**Rattus norvegicus Myef2, Myelin expression factor 2 [A0A0G2K402]**

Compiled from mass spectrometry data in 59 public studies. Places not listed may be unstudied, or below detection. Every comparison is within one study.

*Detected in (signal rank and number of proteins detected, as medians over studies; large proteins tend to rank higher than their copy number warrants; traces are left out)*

R28 cells — rank 100 of 4200 (1 study)
oligodendrocyte precursor cells — rank 180 of 3400 (1 study)
INS-1 cells — rank 220 of 5000 (1 study)
INS-1E cells — rank 510 of 6300 (2 studies, 440 to 590)
heart primordium — rank 550 of 7200 (1 study)
cerebellum molecular layer — rank 490 of 5100 (1 study)
visual cortex — rank 310 of 1900 (1 study)
primitive heart tube — rank 610 of 7100 (1 study)
thymus — rank 460 of 3800 (1 study)
cortical neurons — rank 470 of 3300 (2 studies, 390 to 560)
spermatocytes — rank 680 of 4300 (1 study)
medial prefrontal cortex — rank 730 of 4500 (1 study)
cardiomyocytes — rank 810 of 5500 (1 study)
spermatids — rank 730 of 4200 (1 study)
testis — rank 750 of 4400 (2 studies, 470 to 1000)
cerebellar white matter — rank 810 of 4900 (1 study)
frontal cortex — rank 890 of 5800 (2 studies, 590 to 1200)
atrial cardiomyocytes — rank 790 of 4400 (1 study)
medial amygdala — rank 840 of 4500 (1 study)
ependymal cells — rank 430 of 1100 (1 study)
neurointermediate lobe of pituitary — rank 1100 of 7400 (2 studies, 740 to 1500)
hippocampus — rank 1100 of 4600 (8 studies, middle half 870 to 1300)
Sertoli cells — rank 1100 of 4400 (1 study)
cerebral cortex — rank 1000 of 3900 (1 study)
brain — rank 1000 of 3600 (4 studies, 820 to 1300)
nucleus accumbens — rank 1400 of 5900 (2 studies, 530 to 2300)
RCS cells — rank 1100 of 3400 (1 study)
cultured neuronal cells — rank 1500 of 6300 (1 study)
lung — rank 1700 of 7600 (2 studies, 1600 to 1700)
kidney — rank 1600 of 7300 (3 studies, 1300 to 1700)
neocortex — rank 1100 of 3300 (1 study)
astrocytes — rank 1200 of 3700 (1 study)
PC12 cells — rank 1300 of 3700 (2 studies, 800 to 1800)
glomerulus — rank 1700 of 6200 (1 study)
ovary — rank 1100 of 2400 (1 study)
kidney tubules — rank 1700 of 5900 (1 study)
prostate — rank 1500 of 3900 (1 study)
bone marrow mesenchymal stromal cells — rank 2200 of 7300 (1 study)
heart — rank 2000 of 5400 (4 studies, 1800 to 2200)
spinal cord — rank 2300 of 6700 (2 studies, 2000 to 2600)
cardiomyocyte-neuron co-culture — rank 1500 of 2500 (1 study)
trigeminal ganglion — rank 2100 of 4800 (1 study)
left atrium — rank 2300 of 5600 (1 study)
right atrium — rank 2500 of 5700 (1 study)
liver — rank 2600 of 5900 (2 studies, 2000 to 3200)
skeletal muscle — rank 2300 of 3400 (1 study)
left ventricle — rank 2800 of 5400 (1 study)
submandibular gland — rank 2600 of 4700 (1 study)
right ventricle — rank 2800 of 5300 (1 study)

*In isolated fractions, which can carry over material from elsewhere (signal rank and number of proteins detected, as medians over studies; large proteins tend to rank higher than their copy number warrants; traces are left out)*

INS-1E cells, nucleus — rank 56 of 9300 (1 study)
forebrain, nucleus — rank 58 of 850 (1 study)
INS-1E cells, membranes — rank 1100 of 9300 (1 study)
hippocampus, synaptoneurosomes — rank 940 of 3800 (1 study)
L6 myoblasts, membranes — rank 1300 of 6200 (1 study)

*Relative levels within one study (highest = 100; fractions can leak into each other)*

testis 100, kidney 24, lung 22, skeletal muscle 10
fractions of INS-1E cells: nucleus 100, whole 10, membranes 4, cytoplasm 1

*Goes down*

primary oligodendrocyte precursor cells from neonatal rat cortex, differentiated in culture | 6 days of differentiation vs undifferentiated | 1.7x (n=2)
spinal cord of adult Sprague-Dawley rats | cryoapplication spinal cord injury site vs intact (15 h) | 1.5x (n=2)

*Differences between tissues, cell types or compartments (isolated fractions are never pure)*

Rattus norvegicus | brain vs liver | quantified only in brain (n=3)
Rattus norvegicus INS-1E cells | cytoplasm vs total lysate | 22x lower (n=3)
Rattus norvegicus INS-1E cells | membrane fraction vs total lysate | 3.4x lower (n=3)
Rattus norvegicus INS-1E cells | nucleus vs total lysate | 9.2x higher (n=3)
Rattus norvegicus | leg muscle vs kidney | 2x lower (n=4)
Rattus norvegicus | testis vs kidney | 4.4x higher (n=4)